# Chlamydomonas reinhardtii CHLRE_04g215250v5 (Uncharacterized protein)

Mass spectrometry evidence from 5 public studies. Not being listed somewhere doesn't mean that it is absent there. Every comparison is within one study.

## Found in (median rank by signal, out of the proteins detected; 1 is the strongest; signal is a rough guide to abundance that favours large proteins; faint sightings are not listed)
  cultured cells; #3600 of 7100 (3 studies, 3200 to 3800)

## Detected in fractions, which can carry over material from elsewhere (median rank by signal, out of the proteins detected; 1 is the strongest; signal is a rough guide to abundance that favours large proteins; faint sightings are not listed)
  cultured cells, extracellular vesicles; #61 of 1400 (1 study)
  cultured cells, cilia; #180 of 820 (1 study)